Solute carrier family 7, member 4 (Slc7a4) in Rattus norvegicus

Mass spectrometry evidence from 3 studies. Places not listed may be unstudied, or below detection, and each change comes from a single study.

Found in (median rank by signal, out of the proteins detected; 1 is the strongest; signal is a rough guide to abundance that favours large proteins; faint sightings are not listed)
- cultured neuronal cells; rank 3600 of 6300 (1 study)
- INS-1E cells; rank 5900 of 10000 (1 study)

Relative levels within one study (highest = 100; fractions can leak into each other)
- fractions of INS-1E cells: nucleus 100, membranes 59, whole 33, cytoplasm 7

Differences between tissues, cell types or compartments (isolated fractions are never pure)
- synaptic vesicle fraction vs synaptosome fraction — Rattus norvegicus brain — 12× higher (n=3)
- nucleus vs total lysate — Rattus norvegicus INS-1E cells — 2.9× higher (n=3)